# LOC100806482, Glyceraldehyde-3-phosphate dehydrogenase in Glycine max [C6T9R8]

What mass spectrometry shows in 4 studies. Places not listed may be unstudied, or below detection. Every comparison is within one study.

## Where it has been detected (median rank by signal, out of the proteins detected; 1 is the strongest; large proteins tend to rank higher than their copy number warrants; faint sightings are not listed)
- leaf (Glycine max with Tetranychus urticae) | rank 75 of 840 (1 study)
- alternative protein food | rank 510 of 4300 (1 study)
- leaf | rank 620 of 1400 (2 studies, 83 to 1100)
- root | rank 2600 of 5500 (1 study)

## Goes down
- leaves of soybean plants (Glycine max) | Tetranychus urticae infestation (21 days) vs not infested | 2.2× (n=3)
- roots including hypocotyl of 4-day-old soybean seedlings, flooding-tolerant mutant line | flooding (2 days) vs non-flooded, in mutant line | 1.9× (n=3)